**COL6A3 Collagen type VI alpha 3 chain in Sus scrofa [A0A286ZVG7]**

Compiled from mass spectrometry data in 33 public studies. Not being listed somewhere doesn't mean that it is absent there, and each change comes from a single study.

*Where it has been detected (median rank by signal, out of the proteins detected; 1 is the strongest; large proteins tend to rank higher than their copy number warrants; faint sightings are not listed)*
- small intestine submucosa	no. 1 of 1300 (1 study)
- vocal fold	no. 5 of 1600 (1 study)
- breast	no. 11 of 2200 (1 study)
- endometrium	no. 17 of 5100 (1 study)
- lung lower lobe	no. 15 of 3200 (1 study)
- lung upper lobe	no. 25 of 2900 (1 study)
- lung	no. 31 of 2800 (2 studies, 19 to 43)
- artery	no. 39 of 2100 (1 study)
- longissimus dorsi muscle	no. 81 of 5100 (1 study)
- lung	no. 75 of 4200 (2 studies, 44 to 110)
- kidney	no. 73 of 3300 (1 study)
- left atrium	no. 120 of 5200 (1 study)
- right atrium	no. 120 of 5200 (1 study)
- right ventricle	no. 150 of 5000 (1 study)
- left ventricle	no. 160 of 5000 (1 study)
- fermented sausage (Sus scrofa with Lactococcus lactis)	no. 100 of 1900 (1 study)
- granulosa cells	no. 160 of 3100 (1 study)
- heart left ventricle	no. 120 of 1300 (1 study)
- cartilage	no. 24 of 54 (1 study)
- heart	no. 200 of 2400 (1 study)
- anterior pituitary cells	no. 340 of 6400 (1 study)
- articular cartilage	no. 110 of 520 (1 study)
- pancreas	no. 380 of 6500 (2 studies, 210 to 560)
- skeletal muscle	no. 270 of 1900 (2 studies, 91 to 440)
- blood plasma	no. 210 of 1000 (1 study)
- liver	no. 660 of 3700 (2 studies, 290 to 1000)
- cerebrospinal fluid	no. 310 of 740 (1 study)
- jejunum (Sus scrofa domesticus with Porcine epidemic diarrhea virus)	no. 440 of 1300 (1 study)
- jejunum	no. 460 of 1300 (1 study)
- glomerulus	no. 660 of 1400 (1 study)
- caudate nucleus	no. 1800 of 5100 (1 study)
- stomach fundus	no. 1300 of 2400 (1 study)
- airway leukocytes	no. 1700 of 2400 (1 study)
- duodenum	no. 2100 of 3500 (1 study)

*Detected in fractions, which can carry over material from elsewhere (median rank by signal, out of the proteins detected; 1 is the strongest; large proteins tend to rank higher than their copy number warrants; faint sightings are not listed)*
- heart, extracellular matrix	no. 1 of 530 (1 study)
- breast, decellularized extracellular matrix	no. 2 of 1300 (1 study)
- small intestine, extracellular matrix	no. 5 of 700 (1 study)
- small intestine, decellularized extracellular matrix	no. 4 of 320 (1 study)
- adrenal cortex, extracellular matrix	no. 3 of 72 (1 study)
- artery, decellularized extracellular matrix	no. 26 of 2400 (1 study)
- stomach, decellularized extracellular matrix	no. 11 of 310 (1 study)
- esophagus, decellularized extracellular matrix	no. 8 of 93 (1 study)
- liver, microsomes	no. 130 of 1600 (1 study)

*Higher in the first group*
- abdominal sepsis with early APRV vs sham laparotomy [blood plasma of female Yorkshire pigs depleted of abundant proteins, 36 h into the experiment]: 1.9-fold (n=4)

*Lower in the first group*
- 6 months vs 0 months old, large-body Lijiang pigs [longissimus dorsi muscle of large-body Lijiang pigs]: 2.2-fold (n=3)
- 6 months vs 0 months old, small-body Lijiang pigs [longissimus dorsi muscle of small-body Lijiang pigs]: 2.5-fold (n=3)